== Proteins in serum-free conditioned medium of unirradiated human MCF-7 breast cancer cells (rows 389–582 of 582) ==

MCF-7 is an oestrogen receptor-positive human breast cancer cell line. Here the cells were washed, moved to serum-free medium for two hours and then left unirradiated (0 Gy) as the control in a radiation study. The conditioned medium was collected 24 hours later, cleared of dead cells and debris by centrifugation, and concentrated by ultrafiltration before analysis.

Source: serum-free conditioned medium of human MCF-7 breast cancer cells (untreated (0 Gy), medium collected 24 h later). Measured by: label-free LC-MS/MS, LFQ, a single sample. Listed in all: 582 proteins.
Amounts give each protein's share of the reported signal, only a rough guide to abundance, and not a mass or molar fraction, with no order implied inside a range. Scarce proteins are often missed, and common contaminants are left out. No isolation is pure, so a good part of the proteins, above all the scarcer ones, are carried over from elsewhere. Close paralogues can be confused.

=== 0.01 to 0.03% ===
AAMP (Angio-associated migratory cell protein): usual location: cell membrane and cytoplasm; ABCE1 (ATP-binding cassette sub-family E member 1): usual location: cytoplasm and mitochondrion; ACACA (Acetyl-CoA carboxylase 1): usual location: cytoplasm and cytosol; ACO2 (Aconitate hydratase, mitochondrial): usual location: mitochondrion; ACTR3 (Actin-related protein 3): usual location: cytoplasm and cytoskeleton; ACY1 (Aminoacylase-1): usual location: cytoplasm; ADPRS (ADP-ribosylhydrolase ARH3): usual location: nucleus and cytoplasm; ADSS2 (Adenylosuccinate synthetase isozyme 2): usual location: cytoplasm and mitochondrion; AHCY (Adenosylhomocysteinase): usual location: cytoplasm and melanosome; AIFM1 (Apoptosis-inducing factor 1, mitochondrial): usual location: mitochondrion and cytoplasm; AK1 (Adenylate kinase isoenzyme 1): usual location: cytoplasm; AKR1A1 (Aldo-keto reductase family 1 member A1): usual location: cytoplasm and cytosol; AP1B1 (AP-1 complex subunit beta-1): usual location: Golgi and cytoplasmic vesicle; APRT (Adenine phosphoribosyltransferase): usual location: cytoplasm; ARCN1 (Coatomer subunit delta): usual location: cytoplasm and Golgi; ARMT1 (Damage-control phosphatase ARMT1); ARPC2 (Actin-related protein 2/3 complex subunit 2): usual location: cytoplasm and cytoskeleton; ARPC5 (Actin-related protein 2/3 complex subunit 5): usual location: cytoplasm and cytoskeleton; BAG3 (BAG family molecular chaperone regulator 3): usual location: nucleus and cytoplasm.
CALU (Calumenin): usual location: endoplasmic reticulum and Golgi; CAPN1 (Calpain-1 catalytic subunit): usual location: cytoplasm and cell membrane; CAPZA1 (F-actin-capping protein subunit alpha-1): usual location: cytoplasm and cytoskeleton; CAST (Calpastatin); CBR3 (Carbonyl reductase [NADPH] 3): usual location: cytoplasm; CCT3 (T-complex protein 1 subunit gamma): usual location: cytoplasm; CCT5 (T-complex protein 1 subunit epsilon): usual location: cytoplasm and cytoskeleton; CCT6A (T-complex protein 1 subunit zeta): usual location: cytoplasm; CFL2 (Cofilin-2): usual location: nucleus and cytoplasm; COMT (Catechol O-methyltransferase): usual location: cytoplasm and cell membrane; COPB2 (Coatomer subunit beta'): usual location: cytoplasm and cytosol; CORO1B (Coronin-1B): usual location: cytoplasm and cytoskeleton; CRIP2 (Cysteine-rich protein 2); DAG1 (Dystroglycan 1): usual location: secreted and extracellular space; DARS1 (Aspartate--tRNA ligase, cytoplasmic): usual location: cytoplasm and cytosol; DBN1 (Drebrin): usual location: cytoplasm and cell projection; DCPS (m7GpppX diphosphatase): usual location: cytoplasm and nucleus; DENR (Density-regulated protein): usual location: cytoplasm; DTD1 (D-aminoacyl-tRNA deacylase 1): usual location: nucleus and cytoplasm.
EIF2A (Eukaryotic translation initiation factor 2A); EIF6 (Eukaryotic translation initiation factor 6): usual location: cytoplasm and nucleus; ENOPH1 (Enolase-phosphatase E1): usual location: cytoplasm and nucleus; ENSA (Alpha-endosulfine): usual location: cytoplasm; ESD (S-formylglutathione hydrolase): usual location: cytoplasm and cytoplasmic vesicle; ESYT1 (Extended synaptotagmin-1): usual location: endoplasmic reticulum and cell membrane; ETF1 (Eukaryotic peptide chain release factor subunit 1): usual location: cytoplasm; GABARAPL2 (Gamma-aminobutyric acid receptor-associated protein-like 2): usual location: cytoplasmic vesicle and autophagosome; GART (Trifunctional purine biosynthetic protein adenosine-3); GATD3 (Glutamine amidotransferase-like class 1 domain-containing protein 3, mitochondrial): usual location: mitochondrion; GFUS (GDP-L-fucose synthase); GLRX3 (Glutaredoxin-3): usual location: cytoplasm and cytosol; GMFB (Glia maturation factor beta); GMPR2 (GMP reductase 2); GORASP2 (Golgi reassembly-stacking protein 2): usual location: Golgi and endoplasmic reticulum; GSN (Gelsolin): usual location: cytoplasm and cytoskeleton; GSTM3 (Glutathione S-transferase Mu 3): usual location: cytoplasm; HAGH (Hydroxyacylglutathione hydrolase, mitochondrial): usual location: mitochondrion and cytoplasm; HARS1 (Histidine--tRNA ligase, cytoplasmic): usual location: cytoplasm.
HMGN1 (Non-histone chromosomal protein HMG-14): usual location: nucleus and cytoplasm; HNRNPAB (Heterogeneous nuclear ribonucleoprotein A/B): usual location: nucleus and cytoplasm; HNRNPC/HNRNPCL1/HNRNPCL3/… (Heterogeneous nuclear ribonucleoproteins C1/C2): usual location: nucleus; HNRNPK (Heterogeneous nuclear ribonucleoprotein K): usual location: cytoplasm and nucleus; HNRNPL (Heterogeneous nuclear ribonucleoprotein L): usual location: nucleus and nucleoplasm; HNRNPM (Heterogeneous nuclear ribonucleoprotein M): usual location: nucleus and nucleolus; HSPA4L (Heat shock 70 kDa protein 4L): usual location: cytoplasm and nucleus; HSPA9 (Stress-70 protein, mitochondrial): usual location: mitochondrion and nucleus; ILF2 (Interleukin enhancer-binding factor 2): usual location: nucleus and nucleolus; IMPA1 (Inositol monophosphatase 1): usual location: cytoplasm; ISG15 (Ubiquitin-like protein ISG15): usual location: cytoplasm and secreted; ITPK1 (Inositol-tetrakisphosphate 1-kinase); KPNA2 (Importin subunit alpha-1): usual location: cytoplasm and nucleus; LACTB2 (Endoribonuclease LACTB2): usual location: mitochondrion; LMNB1 (Lamin-B1): usual location: nucleus; LRRFIP1 (Leucine-rich repeat flightless-interacting protein 1): usual location: nucleus and cytoplasm; MANF (Mesencephalic astrocyte-derived neurotrophic factor): usual location: secreted and endoplasmic reticulum; MAP4 (Microtubule-associated protein 4): usual location: cytoplasm and cytoskeleton; MCM4 (DNA replication licensing factor MCM4): usual location: nucleus and chromosome.
MTDH (Protein LYRIC): usual location: endoplasmic reticulum and nucleus; NAGA (Alpha-N-acetylgalactosaminidase): usual location: lysosome; NANS (N-acetylneuraminate-9-phosphate synthase); NECTIN4 (Nectin-4): usual location: cell membrane and cell junction; NPC2 (NPC intracellular cholesterol transporter 2): usual location: secreted and endoplasmic reticulum; PAK2 (Serine/threonine-protein kinase PAK 2): usual location: cytoplasm and nucleus; PAWR (PRKC apoptosis WT1 regulator protein): usual location: cytoplasm and nucleus; PCBP2 (Poly(rC)-binding protein 2): usual location: nucleus and cytoplasm; PDIA6 (Protein disulfide-isomerase A6): usual location: endoplasmic reticulum and cell membrane; PFDN2 (Prefoldin subunit 2): usual location: nucleus and cytoplasm; PHPT1 (14 kDa phosphohistidine phosphatase): usual location: cytoplasm; PIN1 (Peptidyl-prolyl cis-trans isomerase NIMA-interacting 1): usual location: nucleus and cytoplasm; PLOD1 (Procollagen-lysine,2-oxoglutarate 5-dioxygenase 1): usual location: rough endoplasmic reticulum membrane; PPA1 (Inorganic pyrophosphatase): usual location: cytoplasm; PPP4C (Serine/threonine-protein phosphatase 4 catalytic subunit): usual location: cytoplasm and nucleus; PPP5C (Serine/threonine-protein phosphatase 5): usual location: nucleus and cytoplasm; PRKCSH (Glucosidase 2 subunit beta): usual location: endoplasmic reticulum; PRMT1 (Protein arginine N-methyltransferase 1): usual location: nucleus and nucleoplasm; PRPF19 (Pre-mRNA-processing factor 19): usual location: nucleus and nucleoplasm.
PSAT1 (Phosphoserine aminotransferase); PSMB7 (Proteasome subunit beta type-7): usual location: cytoplasm and nucleus; PSMC2 (26S proteasome regulatory subunit 7): usual location: cytoplasm; PSMD11 (26S proteasome non-ATPase regulatory subunit 11): usual location: nucleus and cytoplasm; PSMD9 (26S proteasome non-ATPase regulatory subunit 9); PSME2 (Proteasome activator complex subunit 2); PTBP1 (Polypyrimidine tract-binding protein 1): usual location: nucleus; RAB2A/RAB2B (Ras-related protein Rab-2A): usual location: endoplasmic reticulum and melanosome; RARS1 (Arginine--tRNA ligase, cytoplasmic): usual location: cytoplasm and cytosol; RBBP9 (Serine hydrolase RBBP9); REXO2 (Oligoribonuclease, mitochondrial): usual location: mitochondrion and cytoplasm; RRM2 (Ribonucleoside-diphosphate reductase subunit M2): usual location: cytoplasm and nucleus; RUVBL1 (RuvB-like 1): usual location: nucleus and nucleoplasm; SCIN (Scinderin): usual location: cytoplasm and cytoskeleton; SCRN1 (Secernin-1): usual location: cytoplasm; SEC13 (Protein SEC13 homolog): usual location: cytoplasmic vesicle and copii-coated vesicle membrane; SEC23B (Protein transport protein Sec23B): usual location: cytoplasmic vesicle and copii-coated vesicle membrane; SEC31A (Protein transport protein Sec31A): usual location: cytoplasm and cytoplasmic vesicle; SEPTIN9 (Septin-9): usual location: cytoplasm and cytoskeleton.
SERF2 (Small EDRK-rich factor 2); SERPINB1 (Leukocyte elastase inhibitor): usual location: secreted and cytoplasm; SF3B3 (Splicing factor 3B subunit 3): usual location: nucleus; SFPQ (Splicing factor, proline- and glutamine-rich): usual location: nucleus and cytoplasm; SKP1 (S-phase kinase-associated protein 1); SRP9 (Signal recognition particle 9 kDa protein): usual location: cytoplasm; SYNCRIP (Heterogeneous nuclear ribonucleoprotein Q): usual location: cytoplasm and microsome; TAF15 (TATA-binding protein-associated factor 2N): usual location: nucleus and cytoplasm; TARS1 (Threonine--tRNA ligase 1, cytoplasmic): usual location: cytoplasm; TATDN1 (Deoxyribonuclease TATDN1): usual location: nucleus; TCP1 (T-complex protein 1 subunit alpha): usual location: cytoplasm and cytosol; TK1 (Thymidine kinase, cytosolic): usual location: cytoplasm; TMOD3/TMOD2 (Tropomodulin-3): usual location: cytoplasm and cytoskeleton; TMPO (Lamina-associated polypeptide 2, isoform alpha): usual location: nucleus and chromosome; TP53I3 (Quinone oxidoreductase PIG3); TPM3 (Tropomyosin alpha-3 chain): usual location: cytoplasm and cytoskeleton; TRAP1 (Heat shock protein 75 kDa, mitochondrial): usual location: mitochondrion; UBA1 (Ubiquitin-like modifier-activating enzyme 1): usual location: cytoplasm and mitochondrion; UBE2K (Ubiquitin-conjugating enzyme E2 K): usual location: cytoplasm.
UBE2N (Ubiquitin-conjugating enzyme E2 N): usual location: nucleus and cytoplasm; WDR1 (WD repeat-containing protein 1): usual location: cytoplasm and cytoskeleton; WDR12 (Ribosome biogenesis protein WDR12): usual location: nucleus and nucleolus; XRCC6 (X-ray repair cross-complementing protein 6): usual location: nucleus and chromosome; YBX3 (Y-box-binding protein 3): usual location: cytoplasm and nucleus.

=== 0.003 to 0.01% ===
ALAD (Delta-aminolevulinic acid dehydratase): usual location: cytoplasm and cytosol; ATRN (Attractin): usual location: cell membrane and secreted; BLVRB (Flavin reductase (NADPH)): usual location: cytoplasm; CAD (Multifunctional protein CAD): usual location: cytoplasm and nucleus; CAP1 (Adenylyl cyclase-associated protein 1): usual location: cell membrane; CAPZB (F-actin-capping protein subunit beta): usual location: cytoplasm and cytoskeleton; CARS1 (Cysteine--tRNA ligase, cytoplasmic): usual location: cytoplasm; CCT2 (T-complex protein 1 subunit beta): usual location: cytoplasm; CCT7 (T-complex protein 1 subunit eta): usual location: cytoplasm; CMBL (Carboxymethylenebutenolidase homolog): usual location: cytoplasm and cytosol; CSNK1A1 (Casein kinase I isoform alpha): usual location: cytoplasm and cytoskeleton; DCXR (L-xylulose reductase): usual location: membrane; DDX17/DDX5 (Probable ATP-dependent RNA helicase DDX17): usual location: nucleus and nucleolus; EFHD1 (EF-hand domain-containing protein D1): usual location: mitochondrion; EIF2S3/EIF2S3B (Eukaryotic translation initiation factor 2 subunit 3): usual location: cytoplasm and cytosol; EIF3G (Eukaryotic translation initiation factor 3 subunit G): usual location: cytoplasm and nucleus.
EPRS1 (Bifunctional glutamate/proline--tRNA ligase): usual location: cytoplasm and cytosol; FUBP1 (Far upstream element-binding protein 1): usual location: nucleus; GARS1 (Glycine--tRNA ligase): usual location: cytoplasm and cell projection; GMPS (GMP synthase [glutamine-hydrolyzing]): usual location: cytoplasm and cytosol; HDDC2 (5'-deoxynucleotidase HDDC2); IDH1 (Isocitrate dehydrogenase [NADP] cytoplasmic): usual location: cytoplasm and cytosol; KHSRP (Far upstream element-binding protein 2): usual location: nucleus and cytoplasm; MARCKS (Myristoylated alanine-rich C-kinase substrate): usual location: cell membrane and cytoplasm; MARCKSL1 (MARCKS-related protein): usual location: cytoplasm and cytoskeleton; MGMT (Methylated-DNA--protein-cysteine methyltransferase): usual location: nucleus; NAGK (N-acetyl-D-glucosamine kinase); NAMPT (Nicotinamide phosphoribosyltransferase): usual location: nucleus and cytoplasm; NSFL1C (NSFL1 cofactor p47): usual location: nucleus and Golgi; NUDC (Nuclear migration protein nudC): usual location: cytoplasm and cytoskeleton; OAT (Ornithine aminotransferase, mitochondrial): usual location: mitochondrion; PAFAH1B1 (Platelet-activating factor acetylhydrolase IB subunit beta): usual location: cytoplasm and cytoskeleton.
PC (Pyruvate carboxylase, mitochondrial): usual location: mitochondrion; PDIA4 (Protein disulfide-isomerase A4): usual location: endoplasmic reticulum and melanosome; PHGDH (D-3-phosphoglycerate dehydrogenase); PLEC (Plectin): usual location: cytoplasm and cytoskeleton; PLS1 (Plastin-1): usual location: cytoplasm and cell projection; PPP1CA (Serine/threonine-protein phosphatase PP1-alpha catalytic subunit): usual location: cytoplasm and nucleus; PSME3 (Proteasome activator complex subunit 3): usual location: nucleus and cytoplasm; PUF60 (Poly(U)-binding-splicing factor PUF60): usual location: nucleus; RAB1A/RAB1B (Ras-related protein Rab-1A): usual location: Golgi and endoplasmic reticulum; RPS10/RPS10P5 (Small ribosomal subunit protein eS10): usual location: cytoplasm and nucleus; RRBP1 (Ribosome-binding protein 1): usual location: endoplasmic reticulum; SEPTIN2 (Septin-2): usual location: cytoplasm and cytoskeleton; SF3B4 (Splicing factor 3B subunit 4): usual location: nucleus; SH3BGRL (Adapter SH3BGRL): usual location: cytoplasm and cytosol; SND1 (Staphylococcal nuclease domain-containing protein 1): usual location: cytoplasm and nucleus; SPTAN1 (Spectrin alpha chain, non-erythrocytic 1): usual location: cytoplasm and cytoskeleton.
TOR1AIP1 (Torsin-1A-interacting protein 1): usual location: nucleus; TPD52 (Tumor protein D52); USP14 (Ubiquitin carboxyl-terminal hydrolase 14): usual location: cytoplasm and cell membrane.

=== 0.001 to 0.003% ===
ADRM1 (Proteasomal ubiquitin receptor ADRM1): usual location: cytoplasm and nucleus; AHNAK (Neuroblast differentiation-associated protein AHNAK): usual location: nucleus; CCT4 (T-complex protein 1 subunit delta): usual location: cytoplasm and melanosome; KTN1 (Kinectin): usual location: endoplasmic reticulum; RPSA (Small ribosomal subunit protein uS2): usual location: cell membrane and cytoplasm.